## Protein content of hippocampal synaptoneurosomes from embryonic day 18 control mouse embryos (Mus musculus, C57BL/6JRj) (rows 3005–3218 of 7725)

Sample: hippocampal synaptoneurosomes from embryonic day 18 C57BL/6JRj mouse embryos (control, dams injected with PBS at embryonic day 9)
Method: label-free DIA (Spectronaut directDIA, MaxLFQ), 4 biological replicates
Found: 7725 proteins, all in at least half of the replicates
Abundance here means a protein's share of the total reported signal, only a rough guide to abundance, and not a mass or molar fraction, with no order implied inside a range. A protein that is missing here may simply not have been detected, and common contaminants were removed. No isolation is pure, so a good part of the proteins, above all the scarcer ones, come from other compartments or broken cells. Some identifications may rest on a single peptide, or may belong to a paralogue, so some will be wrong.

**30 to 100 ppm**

| symbol | protein | annotated in |
| --- | --- | --- |
| Abca3 | Phospholipid-transporting ATPase ABCA3 | endosome and multivesicular body membrane |
| Abcd2 | ATP-binding cassette sub-family D member 2 | peroxisome |
| Abraxas2 | BRISC complex subunit Abraxas 2 | cytoplasm and nucleus |
| Adam22 | Disintegrin and metalloproteinase domain-containing protein 22 | cell membrane and cell projection |
| Adcy5 | Adenylate cyclase type 5 | cell membrane and cell projection |
| Adgrb2 | Adhesion G protein-coupled receptor B2 | cell membrane and secreted |
| Adk | Adenosine kinase | nucleus and cytoplasm |
| Adprh | ADP-ribosylhydrolase ARH1 |  |
| Ahcyl1 | S-adenosylhomocysteine hydrolase-like protein 1 | endoplasmic reticulum and cytoplasm |
| Akap5 | A-kinase anchor protein 5 | postsynaptic recycling endosome membrane and cell projection |
| Akap9 | A-kinase anchor protein 9 | Golgi and cytoplasm |
| Akt3 | RAC-gamma serine/threonine-protein kinase | nucleus and cytoplasm |
| Aldh1l1 | Cytosolic 10-formyltetrahydrofolate dehydrogenase | cytoplasm and cytosol |
| Amz2 | Archaemetzincin-2 |  |
| Anapc2 | Anaphase-promoting complex subunit 2 |  |
| Ankib1 | Ankyrin repeat and IBR domain-containing protein 1 |  |
| Arsb | Arylsulfatase B | lysosome and cell surface |
| Aspscr1 | Tether containing UBX domain for GLUT4 | endomembrane system and endoplasmic reticulum |
| B4galnt1 | Beta-1,4 N-acetylgalactosaminyltransferase 1 | Golgi |
| Bag2 | BAG family molecular chaperone regulator 2 |  |
| Bola1 | BolA-like protein 1 | mitochondrion |
| Borcs5 | BLOC-1-related complex subunit 5 | lysosome |
| Camk2d | Calcium/calmodulin-dependent protein kinase type II subunit delta | cell membrane and sarcolemma |
| Cand2 | Cullin-associated NEDD8-dissociated protein 2 | nucleus |
| Cd99 | CD99 antigen | membrane |
| Cdc42bpa | Serine/threonine-protein kinase MRCK alpha | cytoplasm and cell projection |
| Cdipt | CDP-diacylglycerol--inositol 3-phosphatidyltransferase | endoplasmic reticulum and cell membrane |
| Cdk1 | Cyclin-dependent kinase 1 | nucleus and cytoplasm |
| Cdkn1b | Cyclin-dependent kinase inhibitor 1B | nucleus and cytoplasm |
| Cep170b | Centrosomal protein of 170 kDa protein B | cytoplasm and cytoskeleton |
| Chd4 | Chromodomain-helicase-DNA-binding protein 4 | nucleus and cytoplasm |
| Clec2l | C-type lectin domain family 2 member L | membrane |
| Clptm1l | Lipid scramblase CLPTM1L | endoplasmic reticulum |
| Cnp | 2',3'-cyclic-nucleotide 3'-phosphodiesterase | membrane and melanosome |
| Cntnap5a | Contactin-associated protein like 5-1 | membrane |
| Commd3 | COMM domain-containing protein 3 | cytoplasm and nucleus |
| Cpox | Oxygen-dependent coproporphyrinogen-III oxidase, mitochondrial | mitochondrion |
| Crtc1 | CREB-regulated transcription coactivator 1 | cytoplasm and nucleus |
| Csnk1g1 | Casein kinase I isoform gamma-1 | cytoplasm |
| Ctif | CBP80/20-dependent translation initiation factor | cytoplasm and perinuclear region |
| Dctn6 | Dynactin subunit 6 | cytoplasm and cytoskeleton |
| Ddt | D-dopachrome decarboxylase | cytoplasm |
| Denr | Density-regulated protein | cytoplasm |
| Dhx36 | ATP-dependent DNA/RNA helicase DHX36 | nucleus and cytoplasm |
| Dipk1b | Divergent protein kinase domain 1B | endoplasmic reticulum |
| Dmtn | Dematin | cytoplasm and cytosol |
| Dnlz | DNL-type zinc finger protein | mitochondrion |
| Eef1a2 | Elongation factor 1-alpha 2 | endoplasmic reticulum |
| Eftud2 | 116 kDa U5 small nuclear ribonucleoprotein component | nucleus |
| Eif4g3 | Eukaryotic translation initiation factor 4 gamma 3 |  |
| Elac2 | Zinc phosphodiesterase ELAC protein 2 | mitochondrion and nucleus |
| Endog | Endonuclease G, mitochondrial | mitochondrion |
| Erbb4 | Receptor tyrosine-protein kinase erbB-4 | cell membrane and nucleus |
| Ero1a | ERO1-like protein alpha | endoplasmic reticulum and Golgi |
| Extl2 | Exostosin-like 2 | endoplasmic reticulum |
| Fastkd2 | FAST kinase domain-containing protein 2, mitochondrial | mitochondrion |
| Fbll1 | RNA 2'-O-methyltransferase FBLL1 | nucleus and nucleolus |
| Fbxo21 | F-box only protein 21 |  |
| Fgfr2 | Fibroblast growth factor receptor 2 | cell membrane and Golgi |
| Fgfr3 | Fibroblast growth factor receptor 3 | cell membrane and cytoplasmic vesicle |
| Flrt2 | Leucine-rich repeat transmembrane protein FLRT2 | cell membrane and endoplasmic reticulum |
| Frmd5 | FERM domain-containing protein 5 | cell junction and adherens junction |
| Frs2 | Fibroblast growth factor receptor substrate 2 | membrane |
| Fxn | Frataxin, mitochondrial | mitochondrion and cytoplasm |
| Gatb | Glutamyl-tRNA(Gln) amidotransferase subunit B, mitochondrial | mitochondrion |
| Gcsh | Glycine cleavage system H protein, mitochondrial | mitochondrion |
| Gfus | GDP-L-fucose synthase |  |
| Glrx2 | Glutaredoxin-2, mitochondrial | mitochondrion and nucleus |
| Glyr1 | Cytokine-like nuclear factor N-PAC | nucleus and chromosome |
| Gmfb | Glia maturation factor beta |  |
| Gng7 | Guanine nucleotide-binding protein G(I)/G(S)/G(O) subunit gamma-7 | cell membrane |
| Gria3 | Glutamate receptor 3 | cell membrane and postsynaptic cell membrane |
| Grik2 | Glutamate receptor ionotropic, kainate 2 | cell membrane and postsynaptic cell membrane |
| Grtp1 | Growth hormone-regulated TBC protein 1 |  |
| Gsk3a | Glycogen synthase kinase-3 alpha |  |
| Gstz1 | Maleylacetoacetate isomerase | cytoplasm |
| Gtf2ird1 | General transcription factor II-I repeat domain-containing protein 1 | nucleus |
| Gtpbp1 | GTP-binding protein 1 | cytoplasm |
| Hecw2 | E3 ubiquitin-protein ligase HECW2 | cytoplasm and cytoskeleton |
| Hmgb2 | High mobility group protein B2 | nucleus and chromosome |
| Hnrnpdl | Heterogeneous nuclear ribonucleoprotein D-like | nucleus and cytoplasm |
| Hnrnpf | Heterogeneous nuclear ribonucleoprotein F | nucleus and nucleoplasm |
| Inpp5a | Inositol polyphosphate-5-phosphatase A | cell membrane and cell projection |
| Iscu | Iron-sulfur cluster assembly enzyme ISCU | mitochondrion |
| Isoc1 | Isochorismatase domain-containing protein 1 |  |
| Kdelr1 | ER lumen protein-retaining receptor 1 | Golgi and cytoplasmic vesicle |
| Kdsr | 3-ketodihydrosphingosine reductase | endoplasmic reticulum |
| Keap1 | Kelch-like ECH-associated protein 1 | cytoplasm and nucleus |
| Kif1b | Kinesin-like protein KIF1B | cytoplasm and cytoskeleton |
| Kif5a | Kinesin heavy chain isoform 5A | cytoplasm and perinuclear region |
| Kyat3 | Kynurenine--oxoglutarate transaminase 3 |  |
| Lamc1 | Laminin subunit gamma-1 | secreted and extracellular space |
| Lamtor2 | Ragulator complex protein LAMTOR2 | late endosome membrane and lysosome |
| Large1 | Xylosyl- and glucuronyltransferase LARGE1 | Golgi |
| Lbr | Delta(14)-sterol reductase LBR | nucleus and cytoplasm |
| Ldlrap1 | Low density lipoprotein receptor adapter protein 1 | cytoplasm |
| Lhfpl2 | LHFPL tetraspan subfamily member 2 protein | membrane |
| Lmf1 | Lipase maturation factor 1 | endoplasmic reticulum |
| Lmf2 | Lipase maturation factor 2 | endoplasmic reticulum |
| Lpl | Lipoprotein lipase | cell membrane and secreted |
| Map2k6 | Dual specificity mitogen-activated protein kinase kinase 6 | nucleus and cytoplasm |
| Mark1 | Serine/threonine-protein kinase MARK1 | cell membrane and cytoplasm |
| Mcm2 | DNA replication licensing factor MCM2 | nucleus and chromosome |
| Mib1 | E3 ubiquitin-protein ligase MIB1 | cytoplasm and cytoskeleton |
| Micu3 | Calcium uptake protein 3, mitochondrial | mitochondrion |
| Miga1 | Mitoguardin 1 | mitochondrion |
| Mmd | Monocyte to macrophage differentiation factor | late endosome membrane and lysosome |
| Mprip | Myosin phosphatase Rho-interacting protein | cytoplasm and cytoskeleton |
| Mpv17 | Mitochondrial inner membrane protein Mpv17 | mitochondrion |
| Mtap | S-methyl-5'-thioadenosine phosphorylase | cytoplasm and nucleus |
| Mtres1 | Mitochondrial transcription rescue factor 1 | mitochondrion |
| Naa50 | N-alpha-acetyltransferase 50 | cytoplasm and nucleus |
| Ndufab1 | Acyl carrier protein, mitochondrial | mitochondrion |
| Nemf | Ribosome quality control complex subunit NEMF | cytoplasm and cytosol |
| Neto2 | Neuropilin and tolloid-like protein 2 | cell membrane |
| Nmral1 | NmrA-like family domain-containing protein 1 | cytoplasm and perinuclear region |
| Nmt2 | Glycylpeptide N-tetradecanoyltransferase 2 | cytoplasm and membrane |
| Nop58 | Nucleolar protein 58 | nucleus and nucleolus |
| Nova2 | RNA-binding protein Nova-2 | nucleus |
| Npdc1 | Neural proliferation differentiation and control protein 1 | membrane |
| Nsg2 | Neuronal vesicle trafficking-associated protein 2 | membrane and Golgi |
| Nsun4 | 5-cytosine rRNA methyltransferase NSUN4 | mitochondrion |
| Nudcd3 | NudC domain-containing protein 3 |  |
| Nudt3 | Diphosphoinositol polyphosphate phosphohydrolase 1 | cytoplasm and nucleus |
| Otud4 | OTU domain-containing protein 4 | cytoplasm and nucleus |
| Pepd | Xaa-Pro dipeptidase |  |
| Pex13 | Peroxisomal membrane protein PEX13 | peroxisome |
| Pex16 | Peroxisomal membrane protein PEX16 | peroxisome |
| Pex19 | Peroxisomal biogenesis factor 19 | cytoplasm and peroxisome |
| Phka2 | Phosphorylase b kinase regulatory subunit alpha, liver isoform | cell membrane |
| Prcp | Lysosomal Pro-X carboxypeptidase | lysosome |
| Prkacb | cAMP-dependent protein kinase catalytic subunit beta | cytoplasm and cell membrane |
| Prpf6 | Pre-mRNA-processing factor 6 | nucleus and nucleoplasm |
| Prps2 | Ribose-phosphate pyrophosphokinase 2 |  |
| Prpsap1 | Phosphoribosyl pyrophosphate synthase-associated protein 1 |  |
| Prune1 | Exopolyphosphatase PRUNE1 | cytoplasm and nucleus |
| Ptpn23 | Tyrosine-protein phosphatase non-receptor type 23 | nucleus and cytoplasm |
| Qdpr | Dihydropteridine reductase |  |
| Rad21 | Double-strand-break repair protein rad21 homolog | nucleus and chromosome |
| Rae1 | mRNA export factor | cytoplasm and nucleus |
| Ralgapb | Ral GTPase-activating protein subunit beta |  |
| Rgs7 | Regulator of G-protein signaling 7 | cytoplasm and cytosol |
| Ripor1 | Rho family-interacting cell polarization regulator 1 | cytoplasm and Golgi |
| Rnf121 | E3 ubiquitin ligase Rnf121 | endoplasmic reticulum |
| Rph3a | Rabphilin-3A | cytoplasmic vesicle and secretory vesicle |
| Rps6ka5 | Ribosomal protein S6 kinase alpha-5 | nucleus |
| Rptor | Regulatory-associated protein of mTOR | cytoplasm and lysosome |
| Rsu1 | Ras suppressor protein 1 |  |
| Scamp2 | Secretory carrier-associated membrane protein 2 | Golgi and recycling endosome membrane |
| Sec11c | Signal peptidase complex catalytic subunit SEC11C | endoplasmic reticulum |
| Sec16a | Protein transport protein Sec16A | endoplasmic reticulum and Golgi |
| Sec23ip | SEC23-interacting protein | cytoplasmic vesicle and copii-coated vesicle membrane |
| Sema4f | Semaphorin-4F | cell membrane and postsynaptic density |
| Sf3b1 | Splicing factor 3B subunit 1 | nucleus |
| Sgpp1 | Sphingosine-1-phosphate phosphatase 1 | endoplasmic reticulum and cell membrane |
| Sh3glb2 | Endophilin-B2 | cytoplasm |
| Slc12a9 | Solute carrier family 12 member 9 | cell membrane and lysosome |
| Slc17a7 | Vesicular glutamate transporter 1 | cytoplasmic vesicle and secretory vesicle |
| Slc25a19 | Mitochondrial thiamine pyrophosphate carrier | mitochondrion |
| Slc2a1 | Solute carrier family 2, facilitated glucose transporter member 1 | cell membrane and photoreceptor inner segment |
| Slc30a5 | Proton-coupled zinc antiporter SLC30A5 | Golgi and cytoplasmic vesicle |
| Smap1 | Stromal membrane-associated protein 1 | cell membrane |
| Smarcb1 | SWI/SNF-related matrix-associated actin-dependent regulator of chromatin subfamily B member 1 | nucleus |
| Smpd2 | Sphingomyelin phosphodiesterase 2 | cell membrane |
| Snrnp200 | U5 small nuclear ribonucleoprotein 200 kDa helicase | nucleus |
| Snrpa | U1 small nuclear ribonucleoprotein A | nucleus |
| Snrpa1 | U2 small nuclear ribonucleoprotein A' | nucleus |
| Snrpc | U1 small nuclear ribonucleoprotein C | nucleus |
| Snta1 | Alpha-1-syntrophin | cell membrane and sarcolemma |
| Snx29 | Sorting nexin-29 |  |
| Spock2 | Testican-2 | secreted and extracellular space |
| Srsf5 | Serine/arginine-rich splicing factor 5 | nucleus |
| St3gal2 | CMP-N-acetylneuraminate-beta-galactosamide-alpha-2,3-sialyltransferase 2 | Golgi and secreted |
| Stam | Signal transducing adapter molecule 1 | cytoplasm and early endosome membrane |
| Stim1 | Stromal interaction molecule 1 | cell membrane and endoplasmic reticulum |
| Stk24 | Serine/threonine-protein kinase 24 | cytoplasm and nucleus |
| Stx4 | Syntaxin-4 | cell membrane and cell projection |
| Sub1 | Activated RNA polymerase II transcriptional coactivator p15 | nucleus |
| Syne2 | Nesprin-2 | nucleus and sarcoplasmic reticulum membrane |
| Synrg | Synergin gamma | cytoplasm and cytosol |
| Sys1 | Protein SYS1 homolog | Golgi |
| Tagln2 | Transgelin-2 |  |
| Tcea1 | Transcription elongation factor A protein 1 | nucleus |
| Thsd7b | Thrombospondin type-1 domain-containing protein 7B | membrane |
| Tjp2 | Tight junction protein 2 | cell junction and adherens junction |
| Tlcd3b | Ceramide synthase | Golgi and endoplasmic reticulum |
| Tmed1 | Transmembrane emp24 domain-containing protein 1 | cell membrane and endoplasmic reticulum |
| Tmem120a | Transmembrane protein 120A | cell membrane and nucleus |
| Tmem214 | Transmembrane protein 214 | endoplasmic reticulum |
| Tmem74 | Transmembrane protein 74 | lysosome and cytoplasmic vesicle |
| Tmem94 | Transmembrane protein 94 | endoplasmic reticulum |
| Tmod3 | Tropomodulin-3 | cytoplasm and cytoskeleton |
| Tnks1bp1 | 182 kDa tankyrase-1-binding protein | nucleus and cytoplasm |
| Trappc6b | Trafficking protein particle complex subunit 6B | Golgi and endoplasmic reticulum |
| Trmu | Mitochondrial tRNA-specific 2-thiouridylase 1 | mitochondrion |
| Ttc28 | Tetratricopeptide repeat protein 28 | cytoplasm and cytoskeleton |
| Tubgcp3 | Gamma-tubulin complex component 3 | cytoplasm and cytoskeleton |
| Tut7 | Terminal uridylyltransferase 7 | cytoplasm |
| Txndc16 | Thioredoxin domain-containing protein 16 | secreted and endoplasmic reticulum |
| Ube2j1 | Ubiquitin-conjugating enzyme E2 J1 | endoplasmic reticulum |
| Ube2l3 | Ubiquitin-conjugating enzyme E2 L3 | nucleus and cytoplasm |
| Ufl1 | E3 UFM1-protein ligase 1 | endoplasmic reticulum and cytoplasm |
| Unc13a | Protein unc-13 homolog A | cytoplasm and cell membrane |
| Unc5a | Netrin receptor UNC5A | cell membrane and membrane raft |
| Use1 | Vesicle transport protein USE1 | endoplasmic reticulum |
| Vcl | Vinculin | cell membrane and cell junction |
| Vcpip1 | Deubiquitinating protein VCPIP1 | nucleus and cytoplasm |
| Washc1 | WASH complex subunit 1 | early endosome membrane and recycling endosome membrane |
| Wasl | Actin nucleation-promoting factor WASL | cytoplasm and cytoskeleton |
| Wdr11 | WD repeat-containing protein 11 | cytoplasm and cytoskeleton |
| Wdr44 | WD repeat-containing protein 44 | cytoplasm and cytosol |
| Wdr81 | WD repeat-containing protein 81 | early endosome membrane and late endosome membrane |
| Xrn1 | 5'-3' exoribonuclease 1 | cytoplasm |
| Ybx3 | Y-box-binding protein 3 | cytoplasm and nucleus |